# Rattus norvegicus Pfkp, ATP-dependent 6-phosphofructokinase, platelet type

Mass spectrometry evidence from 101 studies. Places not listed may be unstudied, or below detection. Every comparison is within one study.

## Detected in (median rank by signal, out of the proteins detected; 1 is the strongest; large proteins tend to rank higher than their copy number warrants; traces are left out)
* frontal cortex [#120 of 5800 (2 studies, 53 to 200)]
* medial amygdala [#110 of 4500 (1 study)]
* medial prefrontal cortex [#110 of 4500 (1 study)]
* hippocampus [#130 of 4000 (11 studies, middle half 96 to 240)]
* nucleus accumbens [#160 of 5900 (2 studies, 130 to 190)]
* lateral septum [#130 of 3800 (1 study)]
* cardiomyocyte-neuron co-culture [#120 of 2500 (1 study)]
* neocortex [#140 of 3300 (1 study)]
* cultured neuronal cells [#220 of 6300 (1 study)]
* neurointermediate lobe of pituitary [#250 of 7400 (2 studies, 220 to 280)]
* cerebellar white matter [#220 of 4900 (1 study)]
* primitive heart tube [#270 of 7100 (1 study)]
* cerebellum molecular layer [#250 of 5100 (1 study)]
* spermatids [#250 of 4200 (1 study)]
* brain [#220 of 3200 (9 studies, middle half 160 to 290)]
* cerebral cortex [#250 of 3900 (1 study)]
* visual cortex [#180 of 1900 (1 study)]
* cardiomyocytes [#260 of 3500 (4 studies, 110 to 480)]
* spinal dorsal horn [#190 of 1700 (1 study)]
* NR8383 macrophages [#170 of 1300 (1 study)]
* trigeminal ganglion [#330 of 4800 (1 study)]
* C6 cells [#150 of 1100 (2 studies, 99 to 210)]
* thymus [#300 of 3800 (1 study)]
* spermatocytes [#340 of 4300 (1 study)]
* spinal cord [#410 of 5500 (4 studies, 230 to 900)]
* NR8383 cells [#350 of 3700 (2 studies, 120 to 580)]
* colon [#260 of 1800 (1 study)]
* INS-1E cells [#540 of 6300 (2 studies, 510 to 560)]
* left atrium [#560 of 5600 (1 study)]
* right atrium [#600 of 5700 (1 study)]
* INS-1 cells [#570 of 5000 (1 study)]
* ovary [#420 of 2400 (1 study)]
* cardiac fibroblasts [#490 of 2800 (1 study)]
* INS-1 832/13 cells [#550 of 3200 (1 study)]
* Sertoli cells [#650 of 4400 (1 study)]
* cortical neurons [#800 of 4700 (1 study)]
* skeletal muscle [#710 of 3400 (1 study)]
* heart ventricle [#560 of 2100 (1 study)]
* retina [#280 of 520 (2 studies, 170 to 390)]
* testis [#710 of 3000 (4 studies, 480 to 1100)]
* prostate [#820 of 3900 (1 study)]
* PC12 cells [#790 of 3600 (3 studies, 100 to 970)]
* heart primordium [#1200 of 7200 (1 study)]
* right ventricle [#1000 of 5300 (1 study)]
* heart left ventricle [#870 of 3300 (4 studies, 800 to 2200)]
* ependymal cells [#520 of 1100 (1 study)]
* oligodendrocyte precursor cells [#970 of 3400 (1 study)]
* left ventricle [#1300 of 5400 (1 study)]
* cochlea [#800 of 2000 (1 study)]
* heart [#1200 of 4100 (10 studies, middle half 1100 to 1800)]
* lung [#1400 of 5100 (3 studies, 920 to 2100)]
* astrocytes [#970 of 2200 (2 studies, 500 to 1400)]
* kidney [#1600 of 5100 (5 studies, 980 to 2600)]
* R28 cells [#1500 of 4200 (1 study)]
* spleen [#1200 of 2600 (1 study)]
* atrial cardiomyocytes [#2200 of 4400 (1 study)]
* submandibular gland [#2300 of 4700 (1 study)]
* RCS cells [#2000 of 3400 (1 study)]
* kidney tubules [#2700 of 5900 (1 study)]
* liver [#2700 of 5000 (2 studies, 1400 to 4100)]
* bone marrow mesenchymal stromal cells [#3700 of 7300 (1 study)]

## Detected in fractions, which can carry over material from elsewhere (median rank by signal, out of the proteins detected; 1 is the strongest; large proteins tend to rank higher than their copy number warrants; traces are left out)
* frontal cortex, synaptosomes [#77 of 6700 (1 study)]
* prefrontal cortex, cytosol [#40 of 1200 (2 studies, 39 to 42)]
* cultured neurons, membranes [#61 of 2300 (1 study)]
* prefrontal cortex, synaptosol [#38 of 850 (1 study)]
* prefrontal cortex, non-synaptic mitochondria [#53 of 960 (1 study)]
* prefrontal cortex, synaptosomes [#77 of 1800 (1 study)]
* INS-1E cells, cytoplasm [#160 of 6800 (1 study)]
* brain, synaptic vesicles [#95 of 2300 (2 studies, 60 to 130)]
* hippocampus, synaptoneurosomes [#140 of 3800 (1 study)]
* striatum, membranes [#130 of 2400 (1 study)]
* PC12 cells, culture medium [#150 of 1900 (1 study)]
* hippocampus, synaptosomes [#200 of 2100 (1 study)]
* cultured neuronal cells, culture medium [#340 of 2900 (1 study)]
* spermatids, manchette [#460 of 1700 (1 study)]
* L6 myoblasts, membranes [#1300 of 6200 (1 study)]
* INS-1E cells, membranes [#2600 of 9300 (1 study)]

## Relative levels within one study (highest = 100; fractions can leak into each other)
* left atrium 100, right atrium 83, right ventricle 51, left ventricle 39
* brain 100, testis 19, spleen 6, heart 6, down to liver 2
* testis 100, skeletal muscle 66, kidney 51, lung 46
* fractions of INS-1E cells: cytoplasm 100, whole 22, membranes 3, nucleus 1

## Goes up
* ATG5 knockout vs wild type — rat PC12 cells (total cell lysate) — 1.6× (n=3)

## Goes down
* Rbm20 knockout vs wild type — ventricular heart tissue of 3-week-old rats — 1.5× (n=8)

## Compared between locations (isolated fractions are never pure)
* synaptic vesicle fraction vs synaptosome fraction — Rattus norvegicus brain — 1.9× higher (n=3)
* brain vs liver — Rattus norvegicus — quantified only in brain (n=3)
* C6 glioma cells vs astrocytes — Rattus norvegicus — 5.6× higher (n=11)
* cardiac fibroblasts vs cardiomyocytes — Rattus norvegicus — 3.3× lower (n=3)
* defect callus with scaffold vs contralateral bone, diabetic rats, 21 days — femoral bone tissue of rats — 1.5× lower (n=4)
* cytoplasm vs total lysate — Rattus norvegicus INS-1E cells — 3.3× higher (n=3)
* membrane fraction vs total lysate — Rattus norvegicus INS-1E cells — 9.3× lower (n=3)
* nucleus vs total lysate — Rattus norvegicus INS-1E cells — 19× lower (n=3)
* tubules vs glomeruli, after ex vivo perifusion — Rattus norvegicus — 5.5× higher (n=3)
* left atrium vs left ventricle — heart tissue of rats — 2.5× higher (n=3)
* liver vs brain — Rattus norvegicus — 49× lower (n=8, technical repeats)
* right atrium vs right ventricle — heart tissue of rats — 1.6× higher (n=3)
* testis vs liver, both fresh frozen — Rattus norvegicus — quantified only in testis frozen (n=4)
* testis vs kidney — Rattus norvegicus — 2× higher (n=4)